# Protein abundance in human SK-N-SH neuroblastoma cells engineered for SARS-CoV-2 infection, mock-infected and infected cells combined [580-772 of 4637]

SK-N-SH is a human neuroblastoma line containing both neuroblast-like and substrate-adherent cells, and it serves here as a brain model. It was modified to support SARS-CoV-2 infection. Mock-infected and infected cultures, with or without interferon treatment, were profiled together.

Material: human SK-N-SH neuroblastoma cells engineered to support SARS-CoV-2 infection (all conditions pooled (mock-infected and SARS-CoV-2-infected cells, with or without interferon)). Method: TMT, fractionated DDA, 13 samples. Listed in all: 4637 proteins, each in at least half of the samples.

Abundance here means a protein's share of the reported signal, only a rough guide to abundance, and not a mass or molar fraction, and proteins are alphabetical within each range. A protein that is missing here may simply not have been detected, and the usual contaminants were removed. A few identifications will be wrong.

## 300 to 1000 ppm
Aconitate hydratase, mitochondrial (ACO2); Adenylosuccinate synthetase isozyme 2 (ADSS2); Alkyldihydroxyacetonephosphate synthase, peroxisomal (AGPS); Activator of 90 kDa heat shock protein ATPase homolog 1 (AHSA1); Adenylate kinase isoenzyme 1 (AK1); GTP:AMP phosphotransferase AK3, mitochondrial (AK3); Alpha-aminoadipic semialdehyde dehydrogenase (ALDH7A1); Annexin A4 (ANXA4); AP-2 complex subunit alpha-1 (AP2A1); Acylamino-acid-releasing enzyme (APEH); Apoptosis inhibitor 5 (API5); Actin-related protein 2/3 complex subunit 2 (ARPC2); Actin-related protein 2/3 complex subunit 4 (ARPC4); Actin-related protein 2/3 complex subunit 5 (ARPC5); ATPase family AAA domain-containing protein 3A (ATAD3A); Endoplasmic reticulum transmembrane helix translocase (ATP13A1); Plasma membrane calcium-transporting ATPase 4 (ATP2B4); ATP synthase F(1) complex subunit gamma, mitochondrial (ATP5F1C); ATP synthase peripheral stalk subunit b, mitochondrial (ATP5PB); V-type proton ATPase subunit B, brain isoform (ATP6V1B2); Barrier-to-autointegration factor (BANF1); B-cell receptor-associated protein 31 (BCAP31); Transcription factor BTF3 (BTF3); Cullin-associated NEDD8-dissociated protein 1 (CAND1).
Caprin-1 (CAPRIN1); Cysteine--tRNA ligase, cytoplasmic (CARS1); Caveolae-associated protein 1 (CAVIN1); Chromobox protein homolog 1 (CBX1); Coiled-coil domain-containing protein 124 (CCDC124); PAT complex subunit CCDC47 (CCDC47); CCN family member 1 (CCN1); Cell division control protein 42 homolog (CDC42); Cell division cycle 5-like protein (CDC5L); Creatine kinase B-type (CKB); Clathrin interactor 1 (CLINT1); Calponin-2 (CNN2); 2',3'-cyclic-nucleotide 3'-phosphodiesterase (CNP); Coatomer subunit beta' (COPB2); Coatomer subunit gamma-1 (COPG1); Cytochrome c oxidase subunit 5B, mitochondrial (COX5B); Copine-3 (CPNE3); Cellular retinoic acid-binding protein 2 (CRABP2); Cysteine-rich protein 2 (CRIP2); Collagen triple helix repeat-containing protein 1 (CTHRC1); CTP synthase 1 (CTPS1); Cathepsin D (CTSD); Aspartate--tRNA ligase, cytoplasmic (DARS1); Acyl-CoA-binding protein (DBI).
Drebrin-like protein (DBNL); ATP-dependent RNA helicase DDX19A (DDX19A); ATP-dependent RNA helicase DDX42 (DDX42); Probable ATP-dependent RNA helicase DDX6 (DDX6); ATP-dependent RNA helicase DHX30 (DHX30); Dihydrolipoyllysine-residue succinyltransferase component of 2-oxoglutarate dehydrogenase complex, mitochondrial (DLST); DnaJ homolog subfamily B member 11 (DNAJB11); Delta(3,5)-Delta(2,4)-dienoyl-CoA isomerase, mitochondrial (ECH1); EF-hand domain-containing protein D2 (EFHD2); EH domain-containing protein 3 (EHD3); Interferon-induced, double-stranded RNA-activated protein kinase (EIF2AK2); Eukaryotic translation initiation factor 2 subunit 3 (EIF2S3/EIF2S3B); Eukaryotic translation initiation factor 3 subunit B (EIF3B); Eukaryotic translation initiation factor 4B (EIF4B); Eukaryotic translation initiation factor 5B (EIF5B); Echinoderm microtubule-associated protein-like 4 (EML4); Enhancer of rudimentary homolog (ERH); RNA-binding protein EWS (EWSR1); rRNA 2'-O-methyltransferase fibrillarin (FBL); Fibrillin-1 (FBN1); Flap endonuclease 1 (FEN1); Peptidyl-prolyl cis-trans isomerase FKBP1A (FKBP1A); Protein flightless-1 homolog (FLII); Ferritin heavy chain (FTH1).
pre-rRNA 2'-O-ribose RNA methyltransferase FTSJ3 (FTSJ3); Lactoylglutathione lyase (GLO1); Glutaredoxin-3 (GLRX3); Guanine nucleotide-binding protein G(i) subunit alpha-2 (GNAI2); GrpE protein homolog 1, mitochondrial (GRPEL1); Glutathione reductase, mitochondrial (GSR); Host cell factor 1 (HCFC1); Beta-hexosaminidase subunit beta (HEXB); Hepatocyte growth factor-regulated tyrosine kinase substrate (HGS); Adenosine 5'-monophosphoramidase HINT1 (HINT1); High mobility group protein B3 (HMGB3); Heterogeneous nuclear ribonucleoprotein F (HNRNPF); Heterogeneous nuclear ribonucleoprotein H3 (HNRNPH3); Heterochromatin protein 1-binding protein 3 (HP1BP3); 3-hydroxyacyl-CoA dehydrogenase type-2 (HSD17B10); Heat shock-related 70 kDa protein 2 (HSPA2); E3 ubiquitin-protein ligase HUWE1 (HUWE1); Isocitrate dehydrogenase [NADP] cytoplasmic (IDH1); Gamma-interferon-inducible protein 16 (IFI16); Interleukin enhancer-binding factor 2 (ILF2); Isochorismatase domain-containing protein 1 (ISOC1); KH domain-containing, RNA-binding, signal transduction-associated protein 1 (KHDRBS1); Mitochondrial proton/calcium exchanger protein (LETM1); Protein ERGIC-53 (LMAN1).
LIM domain 7 (LMO7); Lon protease homolog, mitochondrial (LONP1); Leucine-rich repeat-containing protein 47 (LRRC47); Core histone macro-H2A.2 (MACROH2A2); Microtubule-associated protein 1A (MAP1A); Microtubule-associated protein RP/EB family member 1 (MAPRE1); DNA replication licensing factor MCM3 (MCM3); DNA replication licensing factor MCM7 (MCM7); mRNA turnover protein 4 homolog (MRTO4); DNA mismatch repair protein Msh6 (MSH6); Protein LYRIC (MTDH); Unconventional myosin-Ib (MYO1B); Nucleosome assembly protein 1-like 4 (NAP1L4); Nuclear factor NF-kappa-B p100 subunit (NFKB2); Protein Niban 2 (NIBAN2); Omega-amidase NIT2 (NIT2); ADP-sugar pyrophosphatase (NUDT5); Nuclear pore complex protein Nup153 (NUP153); Protein kinase C and casein kinase substrate in neurons protein 2 (PACSIN2); Platelet-activating factor acetylhydrolase IB subunit beta (PAFAH1B1); PALM2-AKAP2 fusion protein (PALM2AKAP2); Protein-L-isoaspartate(D-aspartate) O-methyltransferase (PCMT1); Protein RRP5 homolog (PDCD11); Programmed cell death protein 5 (PDCD5).
Pyruvate dehydrogenase E1 component subunit beta, mitochondrial (PDHB); Astrocytic phosphoprotein PEA-15 (PEA15); Phosphoribosylformylglycinamidine synthase (PFAS); Multifunctional procollagen lysine hydroxylase and glycosyltransferase LH3 (PLOD3); Liprin-beta-1 (PPFIBP1); Peroxiredoxin-2 (PRDX2); Peroxiredoxin-5, mitochondrial (PRDX5); Protein arginine N-methyltransferase 1 (PRMT1); U4/U6 small nuclear ribonucleoprotein Prp4 (PRPF4); Pre-mRNA-processing factor 40 homolog A (PRPF40A); Protein PRRC2C (PRRC2C); Proteasome subunit alpha type-3 (PSMA3); Proteasome subunit alpha type-7 (PSMA7); Proteasome subunit beta type-7 (PSMB7); 26S proteasome regulatory subunit 10B (PSMC6); 26S proteasome non-ATPase regulatory subunit 3 (PSMD3); Proteasome activator complex subunit 2 (PSME2); Proteasome activator complex subunit 3 (PSME3); Tyrosine-protein phosphatase non-receptor type 11 (PTPN11); Poly(U)-binding-splicing factor PUF60 (PUF60); Glycogen phosphorylase, brain form (PYGB); DNA repair protein RAD50 (RAD50); Ras-related protein Ral-A (RALA); RNA-binding protein Raly (RALY).
Histone-binding protein RBBP7 (RBBP7); RNA-binding protein 28 (RBM28); Rho-associated protein kinase 2 (ROCK2); Large ribosomal subunit protein uL5 (RPL11); Large ribosomal subunit protein eL14 (RPL14); Large ribosomal subunit protein eL31 (RPL31); Large ribosomal subunit protein uL29 (RPL35); Large ribosomal subunit protein eL33 (RPL35A); Large ribosomal subunit protein eL38 (RPL38); SUMO-activating enzyme subunit 1 (SAE1); Vesicle-trafficking protein SEC22b (SEC22B); Plasminogen activator inhibitor 1 (SERPINE1); Splicing factor 3A subunit 3 (SF3A3); Splicing factor 3B subunit 3 (SF3B3); Endophilin-A2 (SH3GL1); S-phase kinase-associated protein 1 (SKP1); ADP/ATP translocase 2 (SLC25A5); SWI/SNF-related matrix-associated actin-dependent regulator of chromatin subfamily A member 5 (SMARCA5); SWI/SNF complex subunit SMARCC2 (SMARCC2); Sorting nexin-1 (SNX1); Sorting nexin-6 (SNX6); Signal recognition particle 14 kDa protein (SRP14); Signal recognition particle subunit SRP68 (SRP68); Serine/arginine-rich splicing factor 7 (SRSF7).
Signal transducer and activator of transcription 1-alpha/beta (STAT1); Stomatin-like protein 2, mitochondrial (STOML2); E3 ubiquitin-protein ligase CHIP (STUB1); Supervillin (SVIL); Synapse-associated protein 1 (SYAP1); Synaptopodin 2 (SYNPO2); Transcription elongation regulator 1 (TCERG1); Transcription factor A, mitochondrial (TFAM); Thymocyte nuclear protein 1 (THYN1); 182 kDa tankyrase-1-binding protein (TNKS1BP1); TP53-binding protein 1 (TP53BP1); Tumor protein D54 (TPD52L2); Tubulin beta-8 chain (TUBB8); Twinfilin-2 (TWF2); Splicing factor U2AF 65 kDa subunit (U2AF2); SUMO-conjugating enzyme UBC9 (UBE2I); Ubiquitin-conjugating enzyme E2 L3 (UBE2L3/UBE2L5); UDP-glucose 6-dehydrogenase (UGDH); Regulator of nonsense transcripts 1 (UPF1); Ubiquitin carboxyl-terminal hydrolase 14 (USP14); Prefoldin subunit 3 (VBP1); Versican core protein (VCAN); Neurosecretory protein VGF (VGF); Vacuolar protein sorting-associated protein 4B (VPS4B).
Tryptophan--tRNA ligase, cytoplasmic (WARS1).